Title: VBP1 (Prefoldin subunit 3) in Canis lupus

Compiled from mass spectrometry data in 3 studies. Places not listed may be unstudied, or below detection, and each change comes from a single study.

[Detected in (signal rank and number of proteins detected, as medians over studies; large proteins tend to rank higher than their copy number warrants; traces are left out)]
• MDCK cells (Canis lupus familiaris with Influenza A virus) — rank 640 of 1300 (1 study)
• endothelial colony-forming cells — rank 1500 of 7200 (1 study)
• SI-6 cells (Canis lupus familiaris with Influenza A virus) — rank 700 of 1300 (1 study)

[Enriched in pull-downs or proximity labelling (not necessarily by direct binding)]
• streptavidin pull-downs of APEX2 proximity-labelled proteins from MDCK-II cells | Pals1-APEX2-EGFP with H2O2 (0 min) vs no-peroxide control | quantified only in Pals1 0 min (n=3)